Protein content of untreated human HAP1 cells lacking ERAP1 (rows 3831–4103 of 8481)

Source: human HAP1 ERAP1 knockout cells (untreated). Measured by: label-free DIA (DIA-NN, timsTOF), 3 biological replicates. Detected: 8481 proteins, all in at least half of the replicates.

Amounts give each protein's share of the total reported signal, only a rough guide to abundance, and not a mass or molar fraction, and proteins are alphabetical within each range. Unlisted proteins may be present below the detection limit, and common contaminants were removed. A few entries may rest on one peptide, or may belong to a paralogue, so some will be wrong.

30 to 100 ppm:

| Gene | Protein id | Description |
| --- | --- | --- |
| AAK1 | Q2M2I8 | AP2-associated protein kinase 1 |
| AAMDC | Q9H7C9 | Mth938 domain-containing protein |
| ABCB1 | P08183 | ATP-dependent translocase ABCB1 |
| ABCB8 | Q9NUT2 | Mitochondrial potassium channel ATP-binding subunit |
| ACAP2 | Q15057 | Arf-GAP with coiled-coil, ANK repeat and PH domain-containing protein 2 |
| ACTR1B | P42025 | Beta-centractin |
| AGO2 | Q9UKV8 | Protein argonaute-2 |
| AK4 | P27144 | Adenylate kinase 4, mitochondrial |
| AKAP8 | O43823 | A-kinase anchor protein 8 |
| ALG3 | Q92685 | Dol-P-Man:Man(5)GlcNAc(2)-PP-Dol alpha-1,3-mannosyltransferase |
| AMDHD2 | Q9Y303 | N-acetylglucosamine-6-phosphate deacetylase |
| ANKRD40 | Q6AI12 | Ankyrin repeat domain-containing protein 40 |
| APAF1 | O14727 | Apoptotic protease-activating factor 1 |
| APOOL | Q6UXV4 | MICOS complex subunit MIC27 |
| APPL2 | Q8NEU8 | DCC-interacting protein 13-beta |
| ARFGEF1 | Q9Y6D6 | Brefeldin A-inhibited guanine nucleotide-exchange protein 1 |
| ARFGEF2 | Q9Y6D5 | Brefeldin A-inhibited guanine nucleotide-exchange protein 2 |
| ARFIP2 | P53365 | Arfaptin-2 |
| ASS1 | P00966 | Argininosuccinate synthase |
| ATG2B | Q96BY7 | Autophagy-related protein 2 homolog B |
| ATG9A | Q7Z3C6 | Autophagy-related protein 9A |
| ATN1 | P54259 | Atrophin-1 |
| ATP5MJ | P56378 | ATP synthase F(0) complex subunit j, mitochondrial |
| ATP6V1C1 | P21283 | V-type proton ATPase subunit C 1 |
| ATP6V1D | Q9Y5K8 | V-type proton ATPase subunit D |
| ATXN3 | P54252 | Ataxin-3 |
| AUH | Q13825 | Methylglutaconyl-CoA hydratase, mitochondrial |
| BCS1L | Q9Y276 | Mitochondrial chaperone BCS1 |
| BIN1 | O00499 | Myc box-dependent-interacting protein 1 |
| BNIP2 | Q12982 | BCL2/adenovirus E1B 19 kDa protein-interacting protein 2 |
| BRD8 | Q9H0E9 | Bromodomain-containing protein 8 |
| C1orf174 | Q8IYL3 | UPF0688 protein C1orf174 |
| CAMLG | P49069 | Guided entry of tail-anchored proteins factor CAMLG |
| CCDC43 | Q96MW1 | Coiled-coil domain-containing protein 43 |
| CCNT1 | O60563 | Cyclin-T1 |
| CCZ1B/CCZ1 | P86790 | Vacuolar fusion protein CCZ1 homolog B |
| CDC42BPA | Q5VT25 | Serine/threonine-protein kinase MRCK alpha |
| CDC42EP1 | Q00587 | Cdc42 effector protein 1 |
| CDC45 | O75419 | Cell division control protein 45 homolog |
| CDK12 | Q9NYV4 | Cyclin-dependent kinase 12 |
| CDKN2AIPNL | Q96HQ2 | CDKN2AIP N-terminal-like protein |
| CEP55 | Q53EZ4 | Centrosomal protein of 55 kDa |
| CEP78 | Q5JTW2 | Centrosomal protein of 78 kDa |
| CHD2 | O14647 | Chromodomain-helicase-DNA-binding protein 2 |
| CHMP2A | O43633 | Charged multivesicular body protein 2a |
| CHMP3 | Q9Y3E7 | Charged multivesicular body protein 3 |
| CHST14 | Q8NCH0 | Carbohydrate sulfotransferase 14 |
| COG5 | Q9UP83 | Conserved oligomeric Golgi complex subunit 5 |
| COQ6 | Q9Y2Z9 | Ubiquinone biosynthesis monooxygenase COQ6, mitochondrial |
| CPNE7 | Q9UBL6 | Copine-7 |
| CRIPT | Q9P021 | Cysteine-rich PDZ-binding protein |
| CRYZL1 | O95825 | Quinone oxidoreductase-like protein 1 |
| CST3 | P01034 | Cystatin-C |
| CTNNA2 | P26232 | Catenin alpha-2 |
| CTTNBP2NL | Q9P2B4 | CTTNBP2 N-terminal-like protein |
| CYFIP2 | Q96F07 | Cytoplasmic FMR1-interacting protein 2 |
| DCAF5 | Q96JK2 | DDB1- and CUL4-associated factor 5 |
| DCAF8 | Q5TAQ9 | DDB1- and CUL4-associated factor 8 |
| DENND4C | Q5VZ89 | DENN domain-containing protein 4C |
| DHODH | Q02127 | Dihydroorotate dehydrogenase (quinone), mitochondrial |
| DNAJB4 | Q9UDY4 | DnaJ homolog subfamily B member 4 |
| DNMT3A | Q9Y6K1 | DNA (cytosine-5)-methyltransferase 3A |
| DPH2 | Q9BQC3 | 2-(3-amino-3-carboxypropyl)histidine synthase subunit 2 |
| DPH5 | Q9H2P9 | Diphthine methyl ester synthase |
| DPYSL3 | Q14195 | Dihydropyrimidinase-related protein 3 |
| DST | Q03001 | Dystonin |
| EDRF1 | Q3B7T1 | Erythroid differentiation-related factor 1 |
| EEF2K | O00418 | Eukaryotic elongation factor 2 kinase |
| EIPR1 | Q53HC9 | EARP and GARP complex-interacting protein 1 |
| EPHA4 | P54764 | Ephrin type-A receptor 4 |
| ERCC2 | P18074 | General transcription and DNA repair factor IIH helicase subunit XPD |
| ERLIN1 | O75477 | Erlin-1 |
| ETHE1 | O95571 | Persulfide dioxygenase ETHE1, mitochondrial |
| EXOC1 | Q9NV70 | Exocyst complex component 1 |
| EXOC3 | O60645 | Exocyst complex component 3 |
| EXOC5 | O00471 | Exocyst complex component 5 |
| EXOC8 | Q8IYI6 | Exocyst complex component 8 |
| FAHD1 | Q6P587 | Oxaloacetate tautomerase FAHD1, mitochondrial |
| FAM124A | Q86V42 | Protein FAM124A |
| FAM20B | O75063 | Glycosaminoglycan xylosylkinase |
| FBN2 | P35556 | Fibrillin-2 |
| FBXO7 | Q9Y3I1 | F-box only protein 7 |
| FIS1 | Q9Y3D6 | Mitochondrial fission 1 protein |
| FKBPL | Q9UIM3 | FK506-binding protein-like |
| GALE | Q14376 | UDP-glucose 4-epimerase |
| GBE1 | Q04446 | 1,4-alpha-glucan-branching enzyme |
| GDAP2 | Q9NXN4 | Ganglioside-induced differentiation-associated protein 2 |
| GHDC | Q8N2G8 | GH3 domain-containing protein |
| GK | P32189 | Glycerol kinase |
| GOLGA7 | Q7Z5G4 | Golgin subfamily A member 7 |
| GPAA1 | O43292 | GPI-anchor transamidase component GPAA1 |
| GPATCH4 | Q5T3I0 | G patch domain-containing protein 4 |
| GPR107 | Q5VW38 | Protein GPR107 |
| GPT2 | Q8TD30 | Alanine aminotransferase 2 |
| GRAMD1C | Q8IYS0 | Protein Aster-C |
| GTSE1 | Q9NYZ3 | G2 and S phase-expressed protein 1 |
| H6PD | O95479 | GDH/6PGL endoplasmic bifunctional protein |
| HCLS1 | P14317 | Hematopoietic lineage cell-specific protein |
| HERC3 | Q15034 | Probable E3 ubiquitin-protein ligase HERC3 |
| HERC4 | Q5GLZ8 | Probable E3 ubiquitin-protein ligase HERC4 |
| HMBS | P08397 | Porphobilinogen deaminase |
| HPS6 | Q86YV9 | BLOC-2 complex member HPS6 |
| HPSE | Q9Y251 | Heparanase |
| HSDL1 | Q3SXM5 | Inactive hydroxysteroid dehydrogenase-like protein 1 |
| ID1 | P41134 | DNA-binding protein inhibitor ID-1 |
| IRF2BP2 | Q7Z5L9 | Interferon regulatory factor 2-binding protein 2 |
| IRF2BPL | Q9H1B7 | Probable E3 ubiquitin-protein ligase IRF2BPL |
| ITM2C | Q9NQX7 | Integral membrane protein 2C |
| KHDC4 | Q7Z7F0 | KH homology domain-containing protein 4 |
| KIF3A | Q9Y496 | Kinesin-like protein KIF3A |
| KIN | O60870 | DNA/RNA-binding protein KIN17 |
| KTI12 | Q96EK9 | Protein KTI12 homolog |
| LGALSL | Q3ZCW2 | Galectin-related protein |
| LMAN2L | Q9H0V9 | VIP36-like protein |
| LRCH2 | Q5VUJ6 | Leucine-rich repeat and calponin homology domain-containing protein 2 |
| LRPAP1 | P30533 | Alpha-2-macroglobulin receptor-associated protein |
| LSM12 | Q3MHD2 | Protein LSM12 |
| MAP2K3 | P46734 | Dual specificity mitogen-activated protein kinase kinase 3 |
| MAP3K15 | Q6ZN16 | Mitogen-activated protein kinase kinase kinase 15 |
| MAP3K20 | Q9NYL2 | Mitogen-activated protein kinase kinase kinase 20 |
| MAPK12 | P53778 | Mitogen-activated protein kinase 12 |
| MAPT | P10636 | Microtubule-associated protein tau |
| MED12 | Q93074 | Mediator of RNA polymerase II transcription subunit 12 |
| MED15 | Q96RN5 | Mediator of RNA polymerase II transcription subunit 15 |
| MED4 | Q9NPJ6 | Mediator of RNA polymerase II transcription subunit 4 |
| MELK | Q14680 | Maternal embryonic leucine zipper kinase |
| MFN2 | O95140 | Mitofusin-2 |
| MICU1 | Q9BPX6 | Calcium uptake protein 1, mitochondrial |
| MKLN1 | Q9UL63 | Muskelin |
| MRPL48 | Q96GC5 | Large ribosomal subunit protein mL48 |
| MTHFS | P49914 | 5-formyltetrahydrofolate cyclo-ligase |
| MTMR6 | Q9Y217 | Phosphatidylinositol-3,5-bisphosphate 3-phosphatase MTMR6 |
| MVB12A | Q96EY5 | Multivesicular body subunit 12A |
| MYO9B | Q13459 | Unconventional myosin-IXb |
| NAA30 | Q147X3 | N-alpha-acetyltransferase 30 |
| NAA35 | Q5VZE5 | N-alpha-acetyltransferase 35, NatC auxiliary subunit |
| NADSYN1 | Q6IA69 | Glutamine-dependent NAD(+) synthetase |
| NAF1 | Q96HR8 | H/ACA ribonucleoprotein complex non-core subunit NAF1 |
| NAT14 | Q8WUY8 | Probable N-acetyltransferase 14 |
| NCBP3 | Q53F19 | Nuclear cap-binding protein subunit 3 |
| NDE1 | Q9NXR1 | Nuclear distribution protein nudE homolog 1 |
| NDUFS6 | O75380 | NADH dehydrogenase [ubiquinone] iron-sulfur protein 6, mitochondrial |
| NFKB1 | P19838 | Nuclear factor NF-kappa-B p105 subunit |
| NKIRAS2 | Q9NYR9 | NF-kappa-B inhibitor-interacting Ras-like protein 2 |
| NOA1 | Q8NC60 | Nitric oxide-associated protein 1 |
| NOL8 | Q76FK4 | Nucleolar protein 8 |
| NPC1 | O15118 | NPC intracellular cholesterol transporter 1 |
| NR2C2AP | Q86WQ0 | Nuclear receptor 2C2-associated protein |
| NRBP1 | Q9UHY1 | Nuclear receptor-binding protein |
| NSD3 | Q9BZ95 | Histone-lysine N-methyltransferase NSD3 |
| NSL1 | Q96IY1 | Kinetochore-associated protein NSL1 homolog |
| NUCB1 | Q02818 | Nucleobindin-1 |
| OARD1 | Q9Y530 | ADP-ribose glycohydrolase OARD1 |
| OIP5 | O43482 | Protein Mis18-beta |
| OSGEPL1 | Q9H4B0 | tRNA N6-adenosine threonylcarbamoyltransferase, mitochondrial |
| OTUD6B | Q8N6M0 | Deubiquitinase OTUD6B |
| PALM | O75781 | Paralemmin-1 |
| PARD3 | Q8TEW0 | Partitioning defective 3 homolog |
| PARD6B | Q9BYG5 | Partitioning defective 6 homolog beta |
| PARP14 | Q460N5 | Protein mono-ADP-ribosyltransferase PARP14 |
| PCCB | P05166 | Propionyl-CoA carboxylase beta chain, mitochondrial |
| PHC2 | Q8IXK0 | Polyhomeotic-like protein 2 |
| PHF3 | Q92576 | PHD finger protein 3 |
| PHKA2 | P46019 | Phosphorylase b kinase regulatory subunit alpha, liver isoform |
| PI4KA | P42356 | Phosphatidylinositol 4-kinase alpha |
| PMS1 | P54277 | PMS1 protein homolog 1 |
| POGLUT1 | Q8NBL1 | Protein O-glucosyltransferase 1 |
| POLG2 | Q9UHN1 | DNA polymerase subunit gamma-2 |
| POLR1F | Q3B726 | DNA-directed RNA polymerase I subunit RPA43 |
| POLR2I | P36954 | DNA-directed RNA polymerase II subunit RPB9 |
| PPFIA1 | Q13136 | Liprin-alpha-1 |
| PRODH | O43272 | Proline dehydrogenase 1, mitochondrial |
| PTPRG | P23470 | Receptor-type tyrosine-protein phosphatase gamma |
| RAB27A | P51159 | Ras-related protein Rab-27A |
| RAB3B | P20337 | Ras-related protein Rab-3B |
| RAB4A | P20338 | Ras-related protein Rab-4A |
| RABGAP1 | Q9Y3P9 | Rab GTPase-activating protein 1 |
| RABGEF1 | Q9UJ41 | Rab5 GDP/GTP exchange factor |
| RAC3 | P60763 | Ras-related C3 botulinum toxin substrate 3 |
| RAD1 | O60671 | Cell cycle checkpoint protein RAD1 |
| RANBP9 | Q96S59 | Ran-binding protein 9 |
| RASA1 | P20936 | Ras GTPase-activating protein 1 |
| RBM19 | Q9Y4C8 | Probable RNA-binding protein 19 |
| RBPJ | Q06330 | Recombining binding protein suppressor of hairless |
| RBPMS | Q93062 | RNA-binding protein with multiple splicing |
| RCC1L | Q96I51 | RCC1-like G exchanging factor-like protein |
| RCCD1 | A6NED2 | RCC1 domain-containing protein 1 |
| REL | Q04864 | Proto-oncogene c-Rel |
| REPS1 | Q96D71 | RalBP1-associated Eps domain-containing protein 1 |
| RETSAT | Q6NUM9 | All-trans-retinol 13,14-reductase |
| RIGI | O95786 | Antiviral innate immune response receptor RIG-I |
| RIOK1 | Q9BRS2 | Serine/threonine-protein kinase RIO1 |
| RMND1 | Q9NWS8 | Required for meiotic nuclear division protein 1 homolog |
| RNF14 | Q9UBS8 | E3 ubiquitin-protein ligase RNF14 |
| RNF149 | Q8NC42 | E3 ubiquitin-protein ligase RNF149 |
| ROCK1 | Q13464 | Rho-associated protein kinase 1 |
| RRP36 | Q96EU6 | Ribosomal RNA processing protein 36 homolog |
| RSBN1L | Q6PCB5 | Lysine-specific demethylase RSBN1L |
| RTF2 | Q9BY42 | Replication termination factor 2 |
| RTN4IP1 | Q8WWV3 | NAD(P)H oxidoreductase RTN4IP1, mitochondrial |
| SAC3D1 | A6NKF1 | SAC3 domain-containing protein 1 |
| SBF1 | O95248 | Myotubularin-related protein 5 |
| SCAF11 | Q99590 | Protein SCAF11 |
| SDHC | Q99643 | Succinate dehydrogenase cytochrome b560 subunit, mitochondrial |
| SEPTIN5 | Q99719 | Septin-5 |
| SETD1A | O15047 | Histone-lysine N-methyltransferase SETD1A |
| SH3BP1 | Q9Y3L3 | SH3 domain-binding protein 1 |
| SHISA2 | Q6UWI4 | Protein shisa-2 homolog |
| SHOC2 | Q9UQ13 | Leucine-rich repeat protein SHOC-2 |
| SLC1A4 | P43007 | Neutral amino acid transporter A |
| SLC39A6 | Q13433 | Zinc transporter ZIP6 |
| SMG6 | Q86US8 | Telomerase-binding protein EST1A |
| SMURF1 | Q9HCE7 | E3 ubiquitin-protein ligase SMURF1 |
| SNX33 | Q8WV41 | Sorting nexin-33 |
| SPAG7 | O75391 | Sperm-associated antigen 7 |
| SPC25 | Q9HBM1 | Kinetochore protein Spc25 |
| SPECC1L | Q69YQ0 | Cytospin-A |
| SPEN | Q96T58 | Msx2-interacting protein |
| SPIN1 | Q9Y657 | Spindlin-1 |
| SSBP3 | Q9BWW4 | Single-stranded DNA-binding protein 3 |
| STAT5B | P51692 | Signal transducer and activator of transcription 5B |
| STX17 | P56962 | Syntaxin-17 |
| STXBP3 | O00186 | Syntaxin-binding protein 3 |
| SURF1 | Q15526 | Surfeit locus protein 1 |
| TAF7 | Q15545 | Transcription initiation factor TFIID subunit 7 |
| TAP1 | Q03518 | Antigen peptide transporter 1 |
| TAX1BP1 | Q86VP1 | Tax1-binding protein 1 |
| TEAD1 | P28347 | Transcriptional enhancer factor TEF-1 |
| TERF2IP | Q9NYB0 | Telomeric repeat-binding factor 2-interacting protein 1 |
| THADA | Q6YHU6 | tRNA (32-2'-O)-methyltransferase regulator THADA |
| THG1L | Q9NWX6 | Probable tRNA(His) guanylyltransferase |
| TIMM21 | Q9BVV7 | Mitochondrial import inner membrane translocase subunit Tim21 |
| TIMM9 | Q9Y5J7 | Mitochondrial import inner membrane translocase subunit Tim9 |
| TIPIN | Q9BVW5 | TIMELESS-interacting protein |
| TMEM11 | P17152 | Transmembrane protein 11, mitochondrial |
| TMUB1 | Q9BVT8 | Transmembrane and ubiquitin-like domain-containing protein 1 |
| TNFAIP8 | O95379 | Tumor necrosis factor alpha-induced protein 8 |
| TONSL | Q96HA7 | Tonsoku-like protein |
| TOP3A | Q13472 | DNA topoisomerase 3-alpha |
| TOPORS | Q9NS56 | E3 ubiquitin-protein ligase Topors |
| TP53BP2 | Q13625 | Apoptosis-stimulating of p53 protein 2 |
| TPRKB | Q9Y3C4 | EKC/KEOPS complex subunit TPRKB |
| TRAF2 | Q12933 | TNF receptor-associated factor 2 |
| TRAPPC13 | A5PLN9 | Trafficking protein particle complex subunit 13 |
| TRIM65 | Q6PJ69 | E3 ubiquitin-protein ligase TRIM65 |
| TRIP4 | Q15650 | Activating signal cointegrator 1 |
| TRMT5 | Q32P41 | tRNA (guanine(37)-N(1))-methyltransferase |
| TSR2 | Q969E8 | Pre-rRNA-processing protein TSR2 homolog |
| TST | Q16762 | Thiosulfate sulfurtransferase |
| TWSG1 | Q9GZX9 | Twisted gastrulation protein homolog 1 |
| UBAC2 | Q8NBM4 | Ubiquitin-associated domain-containing protein 2 |
| UBE2L6 | O14933 | Ubiquitin/ISG15-conjugating enzyme E2 L6 |
| UBE3C | Q15386 | Ubiquitin-protein ligase E3C |
| UBL5 | Q9BZL1 | Ubiquitin-like protein 5 |
| UBR1 | Q8IWV7 | E3 ubiquitin-protein ligase UBR1 |
| UFC1 | Q9Y3C8 | Ubiquitin-fold modifier-conjugating enzyme 1 |
| UQCC2 | Q9BRT2 | Ubiquinol-cytochrome c reductase complex assembly factor 2 |
| URGCP | Q8TCY9 | Up-regulator of cell proliferation |
| USF1 | P22415 | Upstream stimulatory factor 1 |
| USP22 | Q9UPT9 | Ubiquitin carboxyl-terminal hydrolase 22 |
| USP9Y | O00507 | Ubiquitin carboxyl-terminal hydrolase 9Y |
| UTP25 | Q68CQ4 | U3 small nucleolar RNA-associated protein 25 homolog |
| VAMP7 | P51809 | Vesicle-associated membrane protein 7 |
| VCPIP1 | Q96JH7 | Deubiquitinating protein VCPIP1 |
| VPS11 | Q9H270 | Vacuolar protein sorting-associated protein 11 homolog |
| VRK2 | Q86Y07 | Serine/threonine-protein kinase VRK2 |
| WDR4 | P57081 | tRNA (guanine-N(7)-)-methyltransferase non-catalytic subunit WDR4 |
| WDR45B | Q5MNZ6 | WD repeat domain phosphoinositide-interacting protein 3 |
| WFS1 | O76024 | Wolframin |
| XXYLT1 | Q8NBI6 | Xyloside xylosyltransferase 1 |
| YEATS2 | Q9ULM3 | YEATS domain-containing protein 2 |
| ZNF148 | Q9UQR1 | Zinc finger protein 148 |
| ZNF281 | Q9Y2X9 | Zinc finger protein 281 |